# CAPNS1, Calpain small subunit 1 in Sus scrofa [P04574]

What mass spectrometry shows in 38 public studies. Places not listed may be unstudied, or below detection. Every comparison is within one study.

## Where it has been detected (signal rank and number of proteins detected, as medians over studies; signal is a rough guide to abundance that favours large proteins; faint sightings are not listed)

• lung; no. 180 of 4600 (1 study)
• lung lower lobe; no. 160 of 3200 (1 study)
• lung; no. 230 of 4200 (2 studies, 220 to 250)
• lung upper lobe; no. 200 of 2900 (1 study)
• pancreatic ductal organoids; no. 390 of 8300 (1 study)
• peripheral blood mononuclear cells; no. 290 of 2800 (1 study)
• airway leukocytes; no. 310 of 2400 (1 study)
• IPEC-J2 cells (Sus scrofa with Salmonella enterica); no. 310 of 2100 (1 study)
• muscle satellite cells; no. 360 of 2700 (1 study)
• IPEC-J2 cells; no. 340 of 2000 (1 study)
• heart; no. 300 of 1400 (1 study)
• right atrium; no. 600 of 5200 (1 study)
• heart left ventricle; no. 410 of 2400 (2 studies, 380 to 450)
• blood plasma; no. 290 of 1000 (1 study)
• left atrium; no. 720 of 5200 (1 study)
• fermented sausage (Sus scrofa with Lactococcus lactis); no. 440 of 1900 (1 study)
• left ventricle; no. 720 of 5000 (1 study)
• bladder urothelium; no. 230 of 490 (1 study)
• right ventricle; no. 760 of 5000 (1 study)
• adenohypophysis; no. 560 of 2600 (1 study)
• skeletal muscle; no. 470 of 1800 (4 studies, 340 to 730)
• cerebral cortex; no. 770 of 4600 (1 study)
• skeletal muscle (thigh); no. 490 of 1700 (1 study)
• liver; no. 890 of 5600 (1 study)
• skeletal muscle (upper arm); no. 490 of 1600 (1 study)
• heart; no. 520 of 1700 (3 studies, 450 to 660)
• anterior pituitary cells; no. 1000 of 6400 (1 study)
• biceps femoris muscle; no. 380 of 910 (1 study)
• distal colon; no. 730 of 3200 (1 study)
• artery; no. 590 of 2100 (1 study)
• longissimus dorsi muscle; no. 930 of 5100 (1 study)
• small intestine submucosa; no. 480 of 1300 (1 study)
• triceps brachii muscle; no. 420 of 950 (1 study)
• endometrium; no. 960 of 5100 (1 study)
• stomach pylorus; no. 760 of 3000 (1 study)
• caudate nucleus; no. 1000 of 5100 (1 study)
• vocal fold; no. 590 of 1600 (1 study)
• breast; no. 700 of 2200 (1 study)
• jejunum (Sus scrofa domesticus with Porcine epidemic diarrhea virus); no. 530 of 1300 (1 study)
• pancreas; no. 1200 of 6500 (2 studies, 760 to 1700)
• stomach fundus; no. 840 of 2400 (1 study)
• jejunum; no. 1000 of 3500 (1 study)
• jejunum; no. 690 of 1300 (1 study)
• glomerulus; no. 700 of 1400 (1 study)
• ileum; no. 1100 of 3300 (1 study)
• duodenum; no. 1100 of 3500 (1 study)
• granulosa cells; no. 1200 of 3700 (2 studies, 860 to 1500)
• cecum; no. 1300 of 3500 (1 study)
• proximal colon; no. 1300 of 3500 (1 study)
• sperm; no. 950 of 1800 (1 study)
• kidney; no. 1300 of 3300 (1 study)

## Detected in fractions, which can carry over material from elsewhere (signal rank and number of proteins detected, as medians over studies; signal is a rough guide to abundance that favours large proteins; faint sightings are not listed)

• kidney, cytosol; no. 310 of 1600 (1 study)
• seminal plasma, extracellular vesicles; no. 360 of 1700 (1 study)
• artery, decellularized extracellular matrix; no. 630 of 2400 (1 study)